# Mouse stool after 8 Gy irradiation in iron-dextran-loaded animals: negative-mode metabolites

After intravenous iron dextran loading, mice received 8 Gy of whole-body caesium-137 irradiation as two fractions three hours apart, and their stool was compared with that of iron-loaded mice left unirradiated. Radiation-induced injury to the intestine and changes in the gut microbiota can both shift the composition of feces.

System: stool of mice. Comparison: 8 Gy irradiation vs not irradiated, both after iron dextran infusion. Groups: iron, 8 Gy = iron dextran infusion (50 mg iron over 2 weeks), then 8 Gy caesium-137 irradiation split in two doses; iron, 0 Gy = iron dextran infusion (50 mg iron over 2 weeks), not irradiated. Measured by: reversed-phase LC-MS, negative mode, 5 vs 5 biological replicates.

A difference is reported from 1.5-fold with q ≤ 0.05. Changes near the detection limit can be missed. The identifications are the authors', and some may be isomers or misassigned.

Of 97 compounds compared, 6 were higher and 7 lower in “iron, 8 Gy” than in “iron, 0 Gy”.

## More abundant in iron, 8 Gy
Biliverdin: 5.5-fold, q=0.04; Docosapentaenoic acid: 3.7-fold, q=0.006; Sphinganine 1-phosphate: 3.2-fold, q=0.01; Thymidine: 2.7-fold, q=0.04; Serotonin: 2.5-fold, q=0.04; 3D-(3,5/4)-Trihydroxycyclohexane-1,2-dione: 1.7-fold, q=0.04.

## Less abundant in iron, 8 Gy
Glucose 6-phosphate or Glucose 1-phosphate or Fructose 6-phosphate: 47-fold, q=0.05; Ascorbic acid: 6-fold, q=0.004; Phosphate: 5.2-fold, q=0.004; Dehydroascorbic acid: 3.6-fold, q=0.004; Ribose 1-phosphate: 3.3-fold, q=0.006; Phosphoenolpyruvic acid: 2.7-fold, q=0.009; Pyruvic acid: 2-fold, q=0.04.

Biliverdin, a heme breakdown product, rises most, along with docosapentaenoic acid, sphinganine 1-phosphate, thymidine and serotonin. Ascorbate and its oxidized form dehydroascorbate both decrease, as do hexose phosphates, ribose 1-phosphate and the glycolytic metabolites phosphoenolpyruvate and pyruvate.